Effect of growth temperature (4 °C vs -1 °C) on solutes in Nitzschia lecointei at salinity 41

Nitzschia lecointei, an Antarctic sea-ice diatom, was cultured at 4 °C or -1 °C in high-salinity seawater (salinity 41), with the warmer condition as the test. Intracellular betaines, DMSP and free amino acids were quantified by targeted HILIC LC-MS in positive ion mode.

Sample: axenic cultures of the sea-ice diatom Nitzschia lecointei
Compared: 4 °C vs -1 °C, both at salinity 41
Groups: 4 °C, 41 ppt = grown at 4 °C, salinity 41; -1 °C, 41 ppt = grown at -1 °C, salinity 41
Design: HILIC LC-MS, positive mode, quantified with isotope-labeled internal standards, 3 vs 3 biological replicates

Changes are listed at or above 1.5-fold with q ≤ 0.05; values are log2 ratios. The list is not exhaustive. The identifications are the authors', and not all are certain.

Of 32 compounds compared, 7 were higher and 3 lower in “4 °C, 41 ppt” than in “-1 °C, 41 ppt”.

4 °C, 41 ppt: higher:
Tyrosine: +3.8, 3/3 agree; Hypotaurine: +3.1, 3/3 agree; N6-Acetyllysine: +1.8, 3/3 agree; Carnitine: +1.7, 3/3 agree; S-Adenosylmethionine: +1.6, 3/3 agree; Asparagine: +1.1, 3/3 agree; Histidine: +0.8, 3/3 agree.

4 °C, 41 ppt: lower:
Homoserine: -1.8, 3/3 agree; Choline: -0.8, 2/2 agree; Methionine: -0.7, 3/3 agree.

As at lower salinity, tyrosine and hypotaurine rise steeply in the warmer cultures, along with carnitine and S-adenosylmethionine. Homoserine, choline and methionine fall.